# Rattus norvegicus Ifi35 Interferon-induced protein 35 [Q5M849]

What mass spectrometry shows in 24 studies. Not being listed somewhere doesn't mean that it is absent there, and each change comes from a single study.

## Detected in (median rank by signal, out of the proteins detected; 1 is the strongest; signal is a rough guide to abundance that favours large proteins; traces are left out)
  primary hepatocytes; #880 of 2200 (1 study)
  NR8383 cells; #1700 of 6000 (1 study)
  lung; #2400 of 7600 (2 studies, 1600 to 3100)
  liver; #2200 of 3600 (4 studies, 1100 to 2400)
  submandibular gland; #2600 of 4700 (1 study)
  cultured neuronal cells; #3100 of 6300 (1 study)
  thymus; #2400 of 3800 (1 study)
  INS-1 cells; #2800 of 4600 (1 study)
  atrial cardiomyocytes; #2700 of 4400 (1 study)
  PC12 cells; #2600 of 3900 (1 study)
  cerebellar white matter; #3100 of 4900 (1 study)
  neurointermediate lobe of pituitary; #4200 of 7400 (2 studies, 4100 to 4200)
  hippocampus; #4200 of 7300 (2 studies, 1600 to 6800)
  bone marrow mesenchymal stromal cells; #4300 of 7300 (1 study)
  glomerulus; #3900 of 6200 (1 study)
  heart; #4300 of 6700 (1 study)

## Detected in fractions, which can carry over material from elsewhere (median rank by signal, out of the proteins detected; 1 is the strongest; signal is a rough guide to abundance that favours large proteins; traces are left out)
  liver, microsomes; #1600 of 5400 (1 study)

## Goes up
  NHE6 knockout vs wild type, in hippocampus of 8.5-month-old male rats: 1.4-fold (n=7)
  Tbx18 transduction vs GFP transduction, in neonatal rat ventricular myocytes in culture: 2.2-fold (n=5)